Title: GRX6 Glutaredoxin, CGFS type, Chlamydomonas reinhardtii

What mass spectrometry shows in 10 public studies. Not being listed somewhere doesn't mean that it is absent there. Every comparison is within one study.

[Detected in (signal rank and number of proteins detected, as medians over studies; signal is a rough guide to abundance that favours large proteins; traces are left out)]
* cultured cells: #760 of 1900 (9 studies, middle half 610 to 790)

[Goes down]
* cultures of Chlamydomonas reinhardtii low-starch strain CC-4325 sta1-1 grown in TAP medium; 0.2 M NaCl for 18 h vs time-matched control without added NaCl: 1.3-fold (n=2)

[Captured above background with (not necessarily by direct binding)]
* anti-HA pull-downs from Chlamydomonas reinhardtii cells; HA-tagged uS3 pull-down (chloramphenicol) vs wild-type untagged control pull-down: quantified only in uS3 chloramphenicol (n=3)